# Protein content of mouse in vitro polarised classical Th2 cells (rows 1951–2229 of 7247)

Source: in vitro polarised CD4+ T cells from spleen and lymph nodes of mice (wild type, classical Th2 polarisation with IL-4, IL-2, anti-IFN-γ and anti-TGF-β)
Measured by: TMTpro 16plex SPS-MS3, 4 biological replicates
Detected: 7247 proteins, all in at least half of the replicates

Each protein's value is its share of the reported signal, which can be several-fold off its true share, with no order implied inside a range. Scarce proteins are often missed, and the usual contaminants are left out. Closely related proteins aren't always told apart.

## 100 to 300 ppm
gene	accession	protein
Aak1	Q3UHJ0	AP2-associated protein kinase 1
Aamp	J3QN89	Angio-associated migratory cell protein
Aarsd1	Q3THG9	Alanyl-tRNA editing protein Aarsd1
Aasdhppt	Q9CQF6	L-aminoadipate-semialdehyde dehydrogenase-phosphopantetheinyl transferase
Abcf3	Q8K268	ATP-binding cassette sub-family F member 3
Abhd12	Q99LR1	Lysophosphatidylserine lipase ABHD12
Abt1	Q9QYL7	Activator of basal transcription 1
Acat2	Q8CAY6	Acetyl-CoA acetyltransferase, cytosolic
Adarb1	Q91ZS8	Double-stranded RNA-specific editase 1
Add1	Q9QYC0	Alpha-adducin
Agfg1	Q8K2K6	Arf-GAP domain and FG repeat-containing protein 1
Ap1g2	O88512	AP-1 complex subunit gamma-like 2
Apool	Q78IK4	MICOS complex subunit Mic27
Arhgap17	Q3UIA2	Rho GTPase-activating protein 17
Arid1b	E9Q4N7	AT-rich interactive domain-containing protein 1B
Armc8	Q9DBR3	Armadillo repeat-containing protein 8
Asah1	Q9WV54	Acid ceramidase
Ash2l	Q91X20	Set1/Ash2 histone methyltransferase complex subunit ASH2
Atp11b	Q6DFW5	Phospholipid-transporting ATPase IF
Atp6v0a1	Q9Z1G4	V-type proton ATPase 116 kDa subunit a 1
Atxn2	O70305	Ataxin-2
Bag2	Q91YN9	BAG family molecular chaperone regulator 2
Bud13	Q8R149	BUD13 homolog
Capg	P24452	Macrophage-capping protein
Carmil2	Q3V3V9	Capping protein, Arp2/3 and myosin-I linker protein 2
Cdc123	Q8CII2	Translation initiation factor eIF2 assembly protein
Cdk5rap2	Q8K389	CDK5 regulatory subunit-associated protein 2
Cep55	Q8BT07	Centrosomal protein of 55 kDa
Chaf1a	Q9QWF0	Chromatin assembly factor 1 subunit A
Chd2	E9PZM4	Chromodomain-helicase-DNA-binding protein 2
Chmp5	Q9D7S9	Charged multivesicular body protein 5
Chmp7	Q8R1T1	Charged multivesicular body protein 7
Cmtr1	Q9DBC3	Cap-specific mRNA (nucleoside-2'-O-)-methyltransferase 1
Cnn3	Q9DAW9	Calponin-3
Commd4	Q9CQ02	COMM domain-containing protein 4
Cpne1	Q8C166	Copine-1
Cpt2	P52825	Carnitine O-palmitoyltransferase 2, mitochondrial
Crnkl1	P63154	Crooked neck-like protein 1
Cth	Q8VCN5	Cystathionine gamma-lyase
Cyth1	Q9QX11	Cytohesin-1
Dctpp1	Q9QY93	dCTP pyrophosphatase 1
Dgkz	Q80UP3	Diacylglycerol kinase zeta
Dnajc21	E9Q8D0	DnaJ homolog subfamily C member 21
Dync1li2	Q6PDL0	Cytoplasmic dynein 1 light intermediate chain 2
Ebna1bp2	Q9D903	Probable rRNA-processing protein EBP2
Echdc1	Q9D9V3	Ethylmalonyl-CoA decarboxylase
Egln1	Q91YE3	Egl nine homolog 1
Eif2b1	Q99LC8	Translation initiation factor eIF2B subunit alpha
Eif2d	Q61211	Eukaryotic translation initiation factor 2D
Elf1	Q60775	ETS-related transcription factor Elf-1
Eloa	Q8CB77	Elongin-A
Eml3	Q8VC03	Echinoderm microtubule-associated protein-like 3
Epb41	P48193	Protein 4.1
Ercc4	Q9QZD4	DNA repair endonuclease XPF
Etfdh	Q921G7	Electron transfer flavoprotein-ubiquinone oxidoreductase, mitochondrial
Ets1	P27577	Protein C-ets-1
Faf1	P54731	FAS-associated factor 1
Fam50a	Q9WV03	Protein FAM50A
Fkbp5	Q64378	Peptidyl-prolyl cis-trans isomerase FKBP5
Fkbp8	O35465	Peptidyl-prolyl cis-trans isomerase FKBP8
Fnbp4	Q6ZQ03	Formin-binding protein 4
Fosl2	P47930	Fos-related antigen 2
Foxk2	Q3UCQ1	Forkhead box protein K2
Frg1	P97376	Protein FRG1
Fus	P56959	RNA-binding protein FUS
Gbf1	Q6DFZ1	Golgi-specific brefeldin A-resistance guanine nucleotide exchange factor 1
Gbp5	Q8CFB4	Guanylate-binding protein 5
Gemin8	Q8BHE1	Gem-associated protein 8
Gid8	Q9D7M1	Glucose-induced degradation protein 8 homolog
Gmeb2	P58929	Glucocorticoid modulatory element-binding protein 2
Gmip	Q6PGG2	GEM-interacting protein
Gmppa	Q922H4	Mannose-1-phosphate guanylyltransferase regulatory subunit alpha
Gnpda2	Q9CRC9	Glucosamine-6-phosphate deaminase 2
Golga2	Q921M4	Golgin subfamily A member 2
Grpel1	Q99LP6	GrpE protein homolog 1, mitochondrial
Gsdmd	Q9D8T2	Gasdermin-D
Gstk1	Q9DCM2	Glutathione S-transferase kappa 1
Haus4	Q8BFT2	HAUS augmin-like complex subunit 4
Haus5	Q9D786	HAUS augmin-like complex subunit 5
Hbs1l	Q69ZS7	HBS1-like protein
Hexb	P20060	Beta-hexosaminidase subunit beta
Hmgcl	P38060	Hydroxymethylglutaryl-CoA lyase, mitochondrial
Igtp	Q9DCE9	Immunity-related GTPase family M protein 3
Il2ra	P01590	Interleukin-2 receptor subunit alpha
Ints11	Q9CWS4	Integrator complex subunit 11
Ints14	Q8R3P6	Integrator complex subunit 14
Ints4	Q8CIM8	Integrator complex subunit 4
Ints9	Q8K114	Integrator complex subunit 9
Isg20l2	Q3U1G5	Interferon-stimulated 20 kDa exonuclease-like 2
Jagn1	Q5XKN4	Protein jagunal homolog 1
Jmjd1c	Q69ZK6	Probable JmjC domain-containing histone demethylation protein 2C
Khdrbs1	Q60749	KH domain-containing, RNA-binding, signal transduction-associated protein 1
Kin	Q8K339	DNA/RNA-binding protein KIN17
Ksr1	Q61097	Kinase suppressor of Ras 1
Lsm2	O35900	U6 snRNA-associated Sm-like protein LSm2
Ltv1	Q6NSQ7	Protein LTV1 homolog
Map3k4	O08648	Mitogen-activated protein kinase kinase kinase 4
Map4k4	P97820	Mitogen-activated protein kinase kinase kinase kinase 4
Mapk1	P63085	Mitogen-activated protein kinase 1
Mapkapk3	Q3UMW7	MAP kinase-activated protein kinase 3
Med1	Q925J9	Mediator of RNA polymerase II transcription subunit 1
Mon2	Q80TL7	Protein MON2 homolog
Morf4l2	Q9R0Q4	Mortality factor 4-like protein 2
Mrpl49	Q9CQ40	Large ribosomal subunit protein mL49
Mrps23	Q8VE22	Small ribosomal subunit protein mS23
Mtx2	O88441	Metaxin-2
Mycbp	Q9EQS3	c-Myc-binding protein
Myo1c	Q9WTI7	Unconventional myosin-Ic
Nae1	Q8VBW6	NEDD8-activating enzyme E1 regulatory subunit
Nanp	Q9CPT3	N-acylneuraminate-9-phosphatase
Ndufaf1	Q9CWX2	Complex I intermediate-associated protein 30, mitochondrial
Ndufs2	Q91WD5	NADH dehydrogenase [ubiquinone] iron-sulfur protein 2, mitochondrial
Ndufs7	Q9DC70	NADH dehydrogenase [ubiquinone] iron-sulfur protein 7, mitochondrial
Ndufs8	Q8K3J1	NADH dehydrogenase [ubiquinone] iron-sulfur protein 8, mitochondrial
Nfrkb	Q6PIJ4	Nuclear factor related to kappa-B-binding protein
Nkap	Q9D0F4	NF-kappa-B-activating protein
Noc3l	Q8VI84	Nucleolar complex protein 3 homolog
Npc1	O35604	NPC intracellular cholesterol transporter 1
Nup37	Q9CWU9	Nucleoporin Nup37
Nup85	Q8R480	Nuclear pore complex protein Nup85
Orc3	Q9JK30	Origin recognition complex subunit 3
Otulin	Q3UCV8	Ubiquitin thioesterase otulin
P4ha2	Q60716	Prolyl 4-hydroxylase subunit alpha-2
Pask	Q8CEE6	PAS domain-containing serine/threonine-protein kinase
Pde12	Q3TIU4	2',5'-phosphodiesterase 12
Phf2	Q9WTU0	Lysine-specific demethylase PHF2
Pigs	Q6PD26	GPI-anchor transamidase component PIGS
Pih1d1	Q9CQJ2	PIH1 domain-containing protein 1
Plekho2	Q8K124	Pleckstrin homology domain-containing family O member 2
Polr2j	O08740	DNA-directed RNA polymerase II subunit RPB11
Por	P37040	NADPH--cytochrome P450 reductase
Ppil2	Q9D787	RING-type E3 ubiquitin-protein ligase PPIL2
Ppp1r18	Q8BQ30	Phostensin
Ppp6r1	Q7TSI3	Serine/threonine-protein phosphatase 6 regulatory subunit 1
Prkaa1	Q5EG47	5'-AMP-activated protein kinase catalytic subunit alpha-1
Prps1	Q9D7G0	Ribose-phosphate pyrophosphokinase 1
Psmd5	Q8BJY1	26S proteasome non-ATPase regulatory subunit 5
Psme3ip1	Q91WE2	PSME3-interacting protein
Psph	Q99LS3	Phosphoserine phosphatase
Pum1	Q80U78	Pumilio homolog 1
Rab5c	P35278	Ras-related protein Rab-5C
Raf1	Q99N57	RAF proto-oncogene serine/threonine-protein kinase
Rapgef6	Q5NCJ1	Rap guanine nucleotide exchange factor (GEF) 6
Rbm27	Q5SFM8	RNA-binding protein 27
Rcn2	Q8BP92	Reticulocalbin-2
Rftn1	Q6A0D4	Raftlin
Rpl10/Rpl10l	Q6ZWV3	Large ribosomal subunit protein uL16
Rpl29	P47915	Large ribosomal subunit protein eL29
Rpl36a	P83882	Large ribosomal subunit protein eL42
Rprd1b	Q9CSU0	Regulation of nuclear pre-mRNA domain-containing protein 1B
Rprd2	Q6NXI6	Regulation of nuclear pre-mRNA domain-containing protein 2
Rps5	P97461	Small ribosomal subunit protein uS7
Sacm1l	Q9EP69	Phosphatidylinositol-3-phosphatase SAC1
Sarnp	Q9D1J3	SAP domain-containing ribonucleoprotein
Scfd1	Q8BRF7	Sec1 family domain-containing protein 1
Sec13	Q9D1M0	Protein SEC13 homolog
Sema4d	O09126	Semaphorin-4D
Sepsecs	Q6P6M7	O-phosphoseryl-tRNA(Sec) selenium transferase
Sfxn1	Q99JR1	Sideroflexin-1
Shtn1	Q8K2Q9	Shootin-1
Slc25a11	Q9CR62	Mitochondrial 2-oxoglutarate/malate carrier protein
Smc5	Q8CG46	Structural maintenance of chromosomes protein 5
Sra1	Q80VJ2	Steroid receptor RNA activator 1
Srbd1	Q497V5	S1 RNA-binding domain-containing protein 1
Srgap2	Q91Z67	SLIT-ROBO Rho GTPase-activating protein 2
Ssr3	Q9DCF9	Translocon-associated protein subunit gamma
Stag1	Q9D3E6	Cohesin subunit SA-1
Stk39	Q9Z1W9	STE20/SPS1-related proline-alanine-rich protein kinase
Strn	O55106	Striatin
Suds3	Q8BR65	Sin3 histone deacetylase corepressor complex component SDS3
Suz12	Q80U70	Polycomb protein Suz12
Syne3	Q4FZC9	Nesprin-3
Tax1bp1	Q3UKC1	Tax1-binding protein 1 homolog
Thyn1	Q91YJ3	Thymocyte nuclear protein 1
Timeless	Q9R1X4	Protein timeless homolog
Timm50	Q9D880	Mitochondrial import inner membrane translocase subunit TIM50
Tnfaip8	Q921Z5	Tumor necrosis factor alpha-induced protein 8
Tnpo3	Q6P2B1	Transportin-3
Tor1a	Q9ER39	Torsin-1A
Tpm3	P21107	Tropomyosin alpha-3 chain
Ttc39b	Q8BYY4	Tetratricopeptide repeat protein 39B
Tuba4a	P68368	Tubulin alpha-4A chain
Tubgcp2	Q921G8	Gamma-tubulin complex component 2
Twf1	Q91YR1	Twinfilin-1
Ube2m	P61082	NEDD8-conjugating enzyme Ubc12
Ubr2	Q6WKZ8	E3 ubiquitin-protein ligase UBR2
Ubxn1	Q922Y1	UBX domain-containing protein 1
Ubxn7	Q6P5G6	UBX domain-containing protein 7
Utp11	Q9CZJ1	Probable U3 small nucleolar RNA-associated protein 11
Vapa	Q9WV55	Vesicle-associated membrane protein-associated protein A
Vps26b	Q8C0E2	Vacuolar protein sorting-associated protein 26B
Vps50	Q8CI71	Syndetin
Wasf2	Q8BH43	Actin-binding protein WASF2
Washc5	Q8C2E7	WASH complex subunit 5
Wdr44	Q6NVE8	WD repeat-containing protein 44
Wdr46	Q9Z0H1	WD repeat-containing protein 46
Wdr74	Q8VCG3	WD repeat-containing protein 74
Wipf1	Q8K1I7	WAS/WASL-interacting protein family member 1
Wtap	Q9ER69	Pre-mRNA-splicing regulator WTAP
Zc3h18	Q0P678	Zinc finger CCCH domain-containing protein 18
Znf622	Q91VY9	Cytoplasmic 60S subunit biogenesis factor ZNF622
Znf706	Q9D115	Zinc finger protein 706
Znf800	Q0VEE6	Zinc finger protein 800
Zw10	O54692	Centromere/kinetochore protein zw10 homolog
Zwilch	Q8R060	Protein zwilch homolog

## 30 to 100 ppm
gene name	protein id	name
Agl	F8VPN4	Glycogen debranching enzyme
Ahcyl2	Q68FL4	Putative adenosylhomocysteinase 3
Aimp1	P31230	Aminoacyl tRNA synthase complex-interacting multifunctional protein 1
Akna	Q80VW7	Microtubule organization protein AKNA
Apobr	Q8VBT6	Apolipoprotein B receptor
Arhgap25	Q8BYW1	Rho GTPase-activating protein 25
Atad2	Q8CDM1	ATPase family AAA domain-containing protein 2
Bag5	Q8CI32	BAG family molecular chaperone regulator 5
Ccdc134	Q8C7V8	Coiled-coil domain-containing protein 134
Ccnb1	P24860	G2/mitotic-specific cyclin-B1
Ccz1	Q8C1Y8	Vacuolar fusion protein CCZ1 homolog
Cd3d	P04235	T-cell surface glycoprotein CD3 delta chain
Cdk5rap3	Q99LM2	CDK5 regulatory subunit-associated protein 3
Cdkn2aipnl	Q9D211	CDKN2AIP N-terminal-like protein
Cox6b1	P56391	Cytochrome c oxidase subunit 6B1
Dennd11	Q3UHG7	DENN domain-containing protein 11
Dip2b	Q3UH60	Disco-interacting protein 2 homolog B
Efr3a	Q8BG67	Protein EFR3 homolog A
Erp44	Q9D1Q6	Endoplasmic reticulum resident protein 44
Gga1	Q8R0H9	ADP-ribosylation factor-binding protein GGA1
Gimap5	Q8BWF2	GTPase IMAP family member 5
Gtf2e2	Q9D902	General transcription factor IIE subunit 2
Hp1bp3	Q3TEA8	Heterochromatin protein 1-binding protein 3
Impdh1	P50096	Inosine-5'-monophosphate dehydrogenase 1
Inpp5b	Q8K337	Type II inositol 1,4,5-trisphosphate 5-phosphatase
Kdm4a	Q8BW72	Lysine-specific demethylase 4A
Larp4b	Q6A0A2	La-related protein 4B
Lig3	P97386	DNA ligase 3
Lsm4	Q9QXA5	U6 snRNA-associated Sm-like protein LSm4
Mecr	Q9DCS3	Enoyl-[acyl-carrier-protein] reductase, mitochondrial
Mettl13	Q91YR5	eEF1A lysine and N-terminal methyltransferase
Mmtag2	Q99LX5	Multiple myeloma tumor-associated protein 2 homolog
Morc3	F7BJB9	MORC family CW-type zinc finger protein 3
Morf4l1	P60762	Mortality factor 4-like protein 1
Mrpl1	Q99N96	Large ribosomal subunit protein uL1m
Mrpl46	Q9EQI8	Large ribosomal subunit protein mL46
Mthfd2	P18155	Bifunctional methylenetetrahydrofolate dehydrogenase/cyclohydrolase, mitochondrial
N4bp2	F8VQG7	NEDD4-binding protein 2-like 2
Nelfb	Q8C4Y3	Negative elongation factor B
Nt5c2	Q3V1L4	Cytosolic purine 5'-nucleotidase
Nucb2	P81117	Nucleobindin-2
Nudt9	Q8BVU5	ADP-ribose pyrophosphatase, mitochondrial
Orc5	Q9WUV0	Origin recognition complex subunit 5
Pcca	Q91ZA3	Propionyl-CoA carboxylase alpha chain, mitochondrial
Pdlim1	O70400	PDZ and LIM domain protein 1
Pepd	Q11136	Xaa-Pro dipeptidase
Phip	Q8VDD9	PH-interacting protein
Pnkp	Q9JLV6	Bifunctional polynucleotide phosphatase/kinase
Ralb	Q9JIW9	Ras-related protein Ral-B
Rcc1	Q8VE37	Regulator of chromosome condensation
Rpl22l1	Q9D7S7	Ribosomal protein eL22-like 1
Rras2	P62071	Ras-related protein R-Ras2
Rrp1b	Q91YK2	Ribosomal RNA processing protein 1 homolog B
Samsn1	P57725	SAM domain-containing protein SAMSN-1
Sigirr	Q9JLZ8	Single Ig IL-1-related receptor
Skic8	Q9ERF3	Superkiller complex protein 8
Slc38a10	Q5I012	Solute carrier family 38 member 10
Slc7a1	Q09143	High affinity cationic amino acid transporter 1
Slu7	Q8BHJ9	Pre-mRNA-splicing factor SLU7
Smyd5	Q3TYX3	Protein-lysine N-trimethyltransferase SMYD5
Stam2	O88811	Signal transducing adapter molecule 2
Stat2	Q9WVL2	Signal transducer and activator of transcription 2
Stk38	Q91VJ4	Serine/threonine-protein kinase 38
Strbp	Q91WM1	Spermatid perinuclear RNA-binding protein
Tbrg4	Q91YM4	FAST kinase domain-containing protein 4
Thoc6	Q5U4D9	THO complex subunit 6 homolog
Tnfrsf4	P47741	Tumor necrosis factor receptor superfamily member 4
Ttf2	Q5NC05	Transcription termination factor 2
Tut1	Q8R3F9	Speckle targeted PIP5K1A-regulated poly(A) polymerase
Ube2n	P61089	Ubiquitin-conjugating enzyme E2 N
Vps29	Q9QZ88	Vacuolar protein sorting-associated protein 29
Vps35l	Q8BWQ6	VPS35 endosomal protein-sorting factor-like
Wdr47	Q8CGF6	WD repeat-containing protein 47
Zc3hc1	Q80YV2	Zinc finger C3HC-type protein 1